ELAV-like protein (I79_013537) in Cricetulus griseus [G3HRR5]

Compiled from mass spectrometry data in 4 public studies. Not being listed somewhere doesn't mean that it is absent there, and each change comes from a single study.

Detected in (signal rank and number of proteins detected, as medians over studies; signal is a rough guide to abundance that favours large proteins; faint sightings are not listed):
- CHO-K1GS cells | no. 200 of 4700 (1 study)
- CHO-K1 cells | no. 520 of 4400 (3 studies, 230 to 580)

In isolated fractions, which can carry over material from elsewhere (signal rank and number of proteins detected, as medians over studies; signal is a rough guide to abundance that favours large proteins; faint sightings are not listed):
- CHO cells, subcellular fractions pooled | no. 370 of 4600 (1 study)